**PP_1791, Aldolase/synthase, putative, Pseudomonas putida**

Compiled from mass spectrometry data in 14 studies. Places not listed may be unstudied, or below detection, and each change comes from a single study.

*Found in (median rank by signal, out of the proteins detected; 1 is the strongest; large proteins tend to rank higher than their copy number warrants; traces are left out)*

cultured cells — no. 470 of 2000 (14 studies, middle half 240 to 560)

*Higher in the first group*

engineered Pseudomonas putida KT2440 strain grown in M9 minimal medium | p-coumarate added to D-alanine and L-malate vs D-alanine and L-malate alone | 1.9-fold (n=3)
Pseudomonas putida KT2440 cultures | CRISPRi of PP_0226, PP_0597, PP_4678 vs control strain | 2.3-fold (n=3)
Pseudomonas putida KT2440 cultures | CRISPRi of PP_0226, PP_2339, PP_3365 vs control strain | 1.8-fold (n=3)
Pseudomonas putida KT2440 isoprenol-producing CRISPRi strains | CRISPRi of PP_0812, PP_4189 vs control strain | 2.9-fold (n=3)
Pseudomonas putida KT2440 isoprenol-producing CRISPRi strains | CRISPRi of PP_0813, PP_0814, PP_1769 vs control strain | 3.4-fold (n=3)
Pseudomonas putida KT2440 isoprenol-producing CRISPRi strains | CRISPRi of PP_0813, PP_0814 vs control strain | 2-fold (n=3)
Pseudomonas putida KT2440 isoprenol-producing CRISPRi strains | CRISPRi of PP_0813, PP_1769, PP_4189 vs control strain | 2.2-fold (n=3)
Pseudomonas putida KT2440 cells | 50 uM PQQ vs DMSO, start-phase culture | 1.7-fold (n=4)

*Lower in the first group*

engineered Pseudomonas putida KT2440 strain 2162 cells | fleQ deletion vs parent strain | 1.5-fold (n=4)
engineered Pseudomonas putida KT2440 strain 2162 cells | gacA deletion vs parent strain | 7.9-fold (n=4)
engineered Pseudomonas putida KT2440 strain grown in M9 minimal medium | L-malate added to D-alanine vs D-alanine alone | 1.6-fold (n=3)
cells of engineered Pseudomonas putida KT2440 strains | evolved strain LSM1 vs parental strain JE3692, both in high sugar mixture medium | 1.7-fold (n=4)
Pseudomonas putida KT2440 wild-type cells carrying plasmid pTE518 | 0.5 g/L isoprenol vs glucose | 1.8-fold (n=2)
Pseudomonas putida KT2440 wild-type cells carrying plasmid pTE518 | 1 g/L isoprenol vs glucose | 2.9-fold (n=2)
Pseudomonas putida KT2440 engineered strain 2595 | 48 h vs 8 h in deepwell plates | 1.7-fold (n=3)
Pseudomonas putida KT2440 engineered strain 2595 | 48 h vs 8 h in tubes | 1.6-fold (n=3)
genome-reduced Pseudomonas putida KT2440 SEM1.4 cells grown on acetate minimal medium | acetate-evolved clone vs parental strain, both grown in 100 mM acetate | 22-fold (n=4)
genome-reduced Pseudomonas putida KT2440 SEM1.4 cells grown on acetate minimal medium | gacA E197K and fabB L77P double mutant vs parental strain, both grown in 100 mM acetate | 6.6-fold (n=4)